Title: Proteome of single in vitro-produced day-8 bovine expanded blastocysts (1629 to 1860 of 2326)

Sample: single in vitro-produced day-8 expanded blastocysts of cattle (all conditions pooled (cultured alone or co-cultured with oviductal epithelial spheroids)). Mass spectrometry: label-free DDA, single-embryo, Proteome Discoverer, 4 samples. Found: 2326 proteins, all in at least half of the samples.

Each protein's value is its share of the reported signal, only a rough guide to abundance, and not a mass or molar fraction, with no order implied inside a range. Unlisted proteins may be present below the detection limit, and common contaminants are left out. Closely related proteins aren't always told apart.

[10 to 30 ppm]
{"gene": "A0ABI0P5H1", "protein": "RRM domain-containing protein"}
{"gene": "A1XEB2", "protein": "submitted name: Cytokeratin 18"}
{"gene": "ABHD14B", "protein": "Putative protein-lysine deacylase ABHD14B"}
{"gene": "ADSL", "protein": "Adenylosuccinate lyase"}
{"gene": "AIF1L", "protein": "Allograft inflammatory factor 1"}
{"gene": "AMT", "protein": "Aminomethyltransferase"}
{"gene": "ARHGAP18", "protein": "Rho GTPase-activating protein 18"}
{"gene": "ASPH", "protein": "Aspartyl/asparaginyl beta-hydroxylase"}
{"gene": "ATP6V0D2", "protein": "V-type proton ATPase subunit d 2"}
{"gene": "BAG2", "protein": "submitted name: BAG cochaperone 2"}
{"gene": "BCL2L10", "protein": "Bcl-2-like protein 10"}
{"gene": "CD2AP", "protein": "CD2-associated protein"}
{"gene": "CNN2", "protein": "Calponin-2"}
{"gene": "CNOT1", "protein": "CCR4-NOT transcription complex subunit 1"}
{"gene": "CNPY2", "protein": "submitted name: Canopy 2 homolog (Zebrafish)"}
{"gene": "COPS3", "protein": "COP9 signalosome complex subunit 3"}
{"gene": "COPS8", "protein": "COP9 signalosome complex subunit 8"}
{"gene": "CPSF7", "protein": "Cleavage and polyadenylation specificity factor subunit 7"}
{"gene": "CREG1", "protein": "submitted name: Cellular repressor of E1A stimulateds 1"}
{"gene": "CTBP1", "protein": "C-terminal-binding protein 1"}
{"gene": "CTSZ", "protein": "Cathepsin Z"}
{"gene": "CUL4A", "protein": "submitted name: Cullin 4A"}
{"gene": "CWC15", "protein": "Spliceosome-associated protein CWC15 homolog"}
{"gene": "DHRS7", "protein": "submitted name: Dehydrogenase/reductase (SDR family) member 7"}
{"gene": "DNAJC8", "protein": "DnaJ homolog subfamily C member 8"}
{"gene": "EBNA1BP2", "protein": "submitted name: EBNA1 binding protein 2"}
{"gene": "ECI2", "protein": "submitted name: Enoyl-CoA delta isomerase 2"}
{"gene": "EIF2B1", "protein": "Translation initiation factor eIF2B subunit alpha"}
{"gene": "EIF4A2", "protein": "RNA helicase"}
{"gene": "FADS2", "protein": "Acyl-CoA 6-desaturase"}
{"gene": "FAM98A", "protein": "submitted name: Family with sequence similarity 98 member A"}
{"gene": "FTSJ3", "protein": "pre-rRNA processing protein FTSJ3"}
{"gene": "GORASP2", "protein": "submitted name: Golgi reassembly stacking protein 2"}
{"gene": "GPM6B", "protein": "submitted name: Glycoprotein M6B"}
{"gene": "H1-0", "protein": "Histone H1.0"}
{"gene": "H1-10", "protein": "submitted name: H1.10 linker histone"}
{"gene": "HCFC1", "protein": "Host cell factor 1"}
{"gene": "HEXIM1", "protein": "Protein HEXIM1"}
{"gene": "ISOC1", "protein": "Isochorismatase domain-containing protein 1"}
{"gene": "KDELR1", "protein": "ER lumen protein-retaining receptor"}
{"gene": "LAS1L", "protein": "submitted name: LAS1 like ribosome biosis factor"}
{"gene": "LGALS4", "protein": "Galectin-4"}
{"gene": "LGMN", "protein": "Legumain"}
{"gene": "LOC504861", "protein": "Cationic amino acid transporter C-terminal domain-containing protein"}
{"gene": "LOC506828", "protein": "Pregnancy zone protein"}
{"gene": "LOC510369", "protein": "Hypoxanthine phosphoribosyltransferase"}
{"gene": "LZIC", "protein": "Protein LZIC"}
{"gene": "MICALL2", "protein": "submitted name: MICAL like 2"}
{"gene": "MMAB", "protein": "Corrinoid adenosyltransferase MMAB"}
{"gene": "MRPL30", "protein": "Large ribosomal subunit protein uL30m"}
{"gene": "MRPL41", "protein": "submitted name: MRPL41 protein"}
{"gene": "MRPL43", "protein": "Large ribosomal subunit protein mL43"}
{"gene": "MRPL9", "protein": "Large ribosomal subunit protein bL9m"}
{"gene": "MRPS5", "protein": "Small ribosomal subunit protein uS5m"}
{"gene": "MTAP", "protein": "S-methyl-5'-thioadenosine phosphorylase"}
{"gene": "MTREX", "protein": "RNA helicase"}
{"gene": "MTX1", "protein": "Metaxin-1"}
{"gene": "NAA10", "protein": "N-alpha-acetyltransferase 10"}
{"gene": "NAT10", "protein": "RNA cytidine acetyltransferase"}
{"gene": "NCBP1", "protein": "Nuclear cap-binding protein subunit 1"}
{"gene": "NDC1", "protein": "Nucleoporin NDC1"}
{"gene": "NDUFA9", "protein": "NADH dehydrogenase [ubiquinone] 1 alpha subcomplex subunit 9, mitochondrial"}
{"gene": "NT5DC3", "protein": "submitted name: 5'-nucleotidase domain containing 3"}
{"gene": "NUP107", "protein": "Nuclear pore complex protein"}
{"gene": "OTUD7B", "protein": "OTU domain-containing protein 7B"}
{"gene": "OXSR1", "protein": "Serine/threonine-protein kinase OSR1"}
{"gene": "PCCB", "protein": "Propionyl-CoA carboxylase beta chain, mitochondrial"}
{"gene": "PCYOX1L", "protein": "submitted name: Prenylcysteine oxidase 1 like"}
{"gene": "PCYT2", "protein": "Ethanolamine-phosphate cytidylyltransferase"}
{"gene": "PDCL3", "protein": "Phosducin-like protein 3"}
{"gene": "PFAS", "protein": "Phosphoribosylformylglycinamidine synthase"}
{"gene": "PFDN6", "protein": "Prefoldin subunit 6"}
{"gene": "PGLS", "protein": "6-phosphogluconolactonase"}
{"gene": "PGM3", "protein": "Phosphoacetylglucosamine mutase"}
{"gene": "PIP4K2A", "protein": "Phosphatidylinositol 5-phosphate 4-kinase type-2 alpha"}
{"gene": "POLDIP2", "protein": "Polymerase delta-interacting protein 2"}
{"gene": "PPP2R2A", "protein": "Serine/threonine-protein phosphatase 2A 55 kDa regulatory subunit B"}
{"gene": "PRPF3", "protein": "U4/U6 small nuclear ribonucleoprotein Prp3"}
{"gene": "PRXL2A", "protein": "Peroxiredoxin-like 2A"}
{"gene": "PYCR2", "protein": "Pyrroline-5-carboxylate reductase"}
{"gene": "QNG1", "protein": "Queuosine 5'-phosphate N-glycosylase/hydrolase"}
{"gene": "RAB11FIP1", "protein": "Rab11 family-interacting protein 1"}
{"gene": "RBM12", "protein": "RNA-binding protein 12"}
{"gene": "RBM22", "protein": "Pre-mRNA-splicing factor RBM22"}
{"gene": "RFC4", "protein": "Replication factor C subunit 4"}
{"gene": "RMDN3", "protein": "Regulator of microtubule dynamics protein 3"}
{"gene": "ROCK2", "protein": "Rho-associated protein kinase 2"}
{"gene": "SALL4", "protein": "Sal-like protein 4"}
{"gene": "SEC24A", "protein": "Protein transport protein Sec24A"}
{"gene": "SEC24C", "protein": "submitted name: SEC24 homolog C, COPII coat complex component"}
{"gene": "SLC12A6", "protein": "submitted name: Solute carrier family 12 member 6"}
{"gene": "SLC7A4", "protein": "submitted name: Solute carrier family 7 member 4"}
{"gene": "SLTM", "protein": "SAFB-like transcription modulator"}
{"gene": "SMU1", "protein": "WD40 repeat-containing protein SMU1"}
{"gene": "SNX4", "protein": "Sorting nexin-4"}
{"gene": "STAM2", "protein": "submitted name: Signal transducing adaptor molecule 2"}
{"gene": "TBCC", "protein": "Tubulin-specific chaperone C"}
{"gene": "TMCO1", "protein": "Calcium load-activated calcium channel"}
{"gene": "TOM1", "protein": "submitted name: Target of myb1 membrane trafficking protein"}
{"gene": "TRIP12", "protein": "E3 ubiquitin-protein ligase"}
{"gene": "TTLL12", "protein": "submitted name: Tubulin tyrosine ligase like 12"}
{"gene": "TUBG1", "protein": "Tubulin gamma chain"}
{"gene": "TXNDC5", "protein": "Thioredoxin domain-containing protein 5"}
{"gene": "UBAP2", "protein": "submitted name: Ubiquitin associated protein 2"}
{"gene": "UTP14A", "protein": "U3 small nucleolar RNA-associated protein 14 homolog A"}
{"gene": "VRK1", "protein": "Serine/threonine-protein kinase VRK1"}
{"gene": "ZNF638", "protein": "submitted name: Zinc finger protein 638"}

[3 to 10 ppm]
{"gene": "A0A3Q1MM38", "protein": "FAM192A/Fyv6 N-terminal domain-containing protein"}
{"gene": "ABCF3", "protein": "ATP-binding cassette sub-family F member 3"}
{"gene": "ADD3", "protein": "submitted name: Adducin 3"}
{"gene": "ADRM1", "protein": "Proteasomal ubiquitin receptor ADRM1"}
{"gene": "ALDH9A1", "protein": "4-trimethylaminobutyraldehyde dehydrogenase"}
{"gene": "AP3M1", "protein": "AP-3 complex subunit mu-1"}
{"gene": "ATXN10", "protein": "Ataxin-10"}
{"gene": "BRIX1", "protein": "Ribosome biogenesis protein BRX1 homolog"}
{"gene": "CATHL1", "protein": "submitted name: Cathelicidin 1"}
{"gene": "CCAR1", "protein": "Cell division cycle and apoptosis regulator protein 1"}
{"gene": "CCDC186", "protein": "submitted name: Coiled-coil domain containing 186"}
{"gene": "CHST14", "protein": "Carbohydrate sulfotransferase"}
{"gene": "CLPX", "protein": "ATP-dependent clpX-like chaperone, mitochondrial"}
{"gene": "CMTM6", "protein": "submitted name: CKLF like MARVEL transmembrane domain containing 6"}
{"gene": "CMTR1", "protein": "Cap-specific mRNA (nucleoside-2'-O-)-methyltransferase 1"}
{"gene": "COA3", "protein": "Cytochrome c oxidase assembly factor 3 homolog, mitochondrial"}
{"gene": "COIL", "protein": "submitted name: Coilin"}
{"gene": "COLGALT1", "protein": "Procollagen galactosyltransferase 1"}
{"gene": "CRKL", "protein": "Crk-like protein"}
{"gene": "CT47B1", "protein": "submitted name: Cancer/testis antigen family 147, member B1"}
{"gene": "CTBP2", "protein": "C-terminal-binding protein 2"}
{"gene": "CYP17A1", "protein": "Steroid 17-alpha-hydroxylase/17,20 lyase"}
{"gene": "CZIB", "protein": "CXXC motif containing zinc binding protein"}
{"gene": "DCTN2", "protein": "Dynactin subunit 2"}
{"gene": "DDI2", "protein": "submitted name: DNA damage inducible 1 homolog 2"}
{"gene": "DENND10", "protein": "submitted name: DENN domain containing 10"}
{"gene": "DIS3", "protein": "Exosome complex exonuclease RRP44"}
{"gene": "DLG1", "protein": "Disks large homolog 1"}
{"gene": "DNPEP", "protein": "Aspartyl aminopeptidase"}
{"gene": "DRG2", "protein": "Developmentally-regulated GTP-binding protein 2"}
{"gene": "EDF1", "protein": "Endothelial differentiation-related factor 1"}
{"gene": "EMC4", "protein": "ER membrane protein complex subunit 4"}
{"gene": "ENPP1", "protein": "Ectonucleotide pyrophosphatase/phosphodiesterase family member 1"}
{"gene": "ESYT2", "protein": "Extended synaptotagmin-2"}
{"gene": "FBLN1", "protein": "Fibulin-1"}
{"gene": "FIP1L1", "protein": "Pre-mRNA 3'-end-processing factor FIP1"}
{"gene": "FMR1", "protein": "Fragile X messenger ribonucleoprotein 1"}
{"gene": "GADD45GIP1", "protein": "Large ribosomal subunit protein mL64"}
{"gene": "GAPDHS", "protein": "Glyceraldehyde-3-phosphate dehydrogenase"}
{"gene": "GCAT", "protein": "2-amino-3-ketobutyrate coenzyme A ligase, mitochondrial"}
{"gene": "GOLGB1", "protein": "submitted name: Golgin B1"}
{"gene": "HCCS", "protein": "Holocytochrome c-type synthase"}
{"gene": "HDGFL2", "protein": "Hepatoma-derived growth factor-related protein 2"}
{"gene": "HEXB", "protein": "Beta-hexosaminidase"}
{"gene": "HPCAL1", "protein": "Hippocalcin-like protein 1"}
{"gene": "ITGA6", "protein": "Integrin alpha-6"}
{"gene": "LBR", "protein": "Delta(14)-sterol reductase LBR"}
{"gene": "LOC112445660", "protein": "submitted name: Interferon-tau 3g"}
{"gene": "MANBA", "protein": "Beta-mannosidase"}
{"gene": "MAP2K1", "protein": "Dual specificity mitogen-activated protein kinase kinase 1"}
{"gene": "MCAT", "protein": "Malonyl-CoA-acyl carrier protein transacylase, mitochondrial"}
{"gene": "MCFD2", "protein": "submitted name: Multiple coagulation factor deficiency 2, ER cargo receptor complex subunit"}
{"gene": "METTL26", "protein": "Methyltransferase-like 26"}
{"gene": "MMAA", "protein": "submitted name: MMAA protein"}
{"gene": "MRPL20", "protein": "Large ribosomal subunit protein bL20m"}
{"gene": "MRPL21", "protein": "Large ribosomal subunit protein bL21m"}
{"gene": "MRPL47", "protein": "submitted name: Mitochondrial ribosomal protein L47"}
{"gene": "MRPS26", "protein": "Small ribosomal subunit protein mS26"}
{"gene": "MRPS27", "protein": "Small ribosomal subunit protein mS27"}
{"gene": "MRRF", "protein": "Ribosome-recycling factor, mitochondrial"}
{"gene": "NAA11", "protein": "N-terminal amino-acid N(alpha)-acetyltransferase NatA"}
{"gene": "NAE1", "protein": "NEDD8-activating enzyme E1 regulatory subunit"}
{"gene": "NAMPT", "protein": "Nicotinamide phosphoribosyltransferase"}
{"gene": "NCAPG", "protein": "submitted name: NCAPG protein"}
{"gene": "NCAPH", "protein": "Condensin complex subunit 2"}
{"gene": "NDUFB3", "protein": "NADH dehydrogenase [ubiquinone] 1 beta subcomplex subunit 3"}
{"gene": "NME3", "protein": "Nucleoside diphosphate kinase"}
{"gene": "NOC2L", "protein": "submitted name: NOC2 like nucleolar associated transcriptional repressor"}
{"gene": "NOC4L", "protein": "submitted name: Nucleolar complex associated 4 homolog"}
{"gene": "NUFIP2", "protein": "submitted name: Nuclear FMR1 interacting protein 2"}
{"gene": "NUP214", "protein": "Nuclear pore complex protein Nup214"}
{"gene": "NUP35", "protein": "Nucleoporin NUP53"}
{"gene": "NUP88", "protein": "submitted name: Nucleoporin 88"}
{"gene": "OARD1", "protein": "ADP-ribose glycohydrolase OARD1"}
{"gene": "Ociad1", "protein": "OCIA domain-containing protein 1"}
{"gene": "OCM", "protein": "Parvalbumin"}
{"gene": "PAFAH1B3", "protein": "Platelet-activating factor acetylhydrolase IB subunit alpha1"}
{"gene": "PDCD11", "protein": "Protein RRP5 homolog"}
{"gene": "PDPN", "protein": "submitted name: Aggrus"}
{"gene": "PDXP", "protein": "Chronophin"}
{"gene": "PMM1", "protein": "Phosphomannomutase"}
{"gene": "POLDIP3", "protein": "Polymerase delta-interacting protein 3"}
{"gene": "POLR2G", "protein": "DNA-directed RNA polymerase subunit"}
{"gene": "PON2", "protein": "Paraoxonase"}
{"gene": "PPCS", "protein": "Phosphopantothenate--cysteine ligase"}
{"gene": "PPP6R3", "protein": "submitted name: Protein phosphatase 6 regulatory subunit 3"}
{"gene": "PQBP1", "protein": "Polyglutamine-binding protein 1"}
{"gene": "PRPF31", "protein": "U4/U6 small nuclear ribonucleoprotein Prp31"}
{"gene": "PRPF6", "protein": "Pre-mRNA-processing factor 6"}
{"gene": "PUS1", "protein": "Pseudouridylate synthase 1 homolog"}
{"gene": "RAB8A", "protein": "Ras-related protein Rab-8A"}
{"gene": "RAE1", "protein": "mRNA export factor"}
{"gene": "RBM47", "protein": "RNA-binding protein 47"}
{"gene": "RHOT1", "protein": "Mitochondrial Rho GTPase"}
{"gene": "RPF2", "protein": "Ribosome production factor 2 homolog"}
{"gene": "RRP1B", "protein": "submitted name: Ribosomal RNA processing 1B"}
{"gene": "SAP30BP", "protein": "submitted name: SAP30 binding protein"}
{"gene": "SEL1L", "protein": "Protein sel-1 homolog 1"}
{"gene": "SORD", "protein": "Sorbitol dehydrogenase"}
{"gene": "SPCS3", "protein": "Signal peptidase complex subunit 3"}
{"gene": "SPP2", "protein": "Secreted phosphoprotein 24"}
{"gene": "SREK1", "protein": "Splicing regulatory glutamine/lysine-rich protein 1"}
{"gene": "STRBP", "protein": "Spermatid perinuclear RNA-binding protein"}
{"gene": "STRN3", "protein": "Striatin-3"}
{"gene": "SUN2", "protein": "submitted name: Sad1 and UNC84 domain containing 2"}
{"gene": "SURF4", "protein": "Surfeit locus protein 4"}
{"gene": "TIMM50", "protein": "Mitochondrial import inner membrane translocase subunit TIM50"}
{"gene": "TJP3", "protein": "submitted name: Tight junction protein 3"}
{"gene": "TLCD1", "protein": "submitted name: TLC domain containing 1"}
{"gene": "TMEM11", "protein": "submitted name: Transmembrane protein 11"}
{"gene": "TPP2", "protein": "submitted name: Tripeptidyl peptidase 2"}
{"gene": "TRIM71", "protein": "E3 ubiquitin-protein ligase TRIM71"}
{"gene": "TRIP13", "protein": "Pachytene checkpoint protein 2 homolog"}
{"gene": "TTC1", "protein": "Tetratricopeptide repeat protein 1"}
{"gene": "TWF1", "protein": "Twinfilin-1"}
{"gene": "TXNRD1", "protein": "Thioredoxin reductase 1, cytoplasmic"}
{"gene": "UAP1L1", "protein": "submitted name: UDP-N-acetylglucosamine pyrophosphorylase 1 like 1"}
{"gene": "UBE2M", "protein": "NEDD8-conjugating enzyme Ubc12"}
{"gene": "UBE2V2", "protein": "submitted name: Ubiquitin conjugating enzyme E2 V2"}
{"gene": "UTP6", "protein": "submitted name: UTP6 small subunit processome component"}
{"gene": "WDFY1", "protein": "WD repeat and FYVE domain-containing protein 1"}
{"gene": "XPNPEP1", "protein": "Xaa-Pro aminopeptidase 1"}
{"gene": "XPO7", "protein": "submitted name: Exportin 7"}
{"gene": "YY1", "protein": "submitted name: YY1 transcription factor"}
{"gene": "ZFR", "protein": "Zinc finger RNA-binding protein"}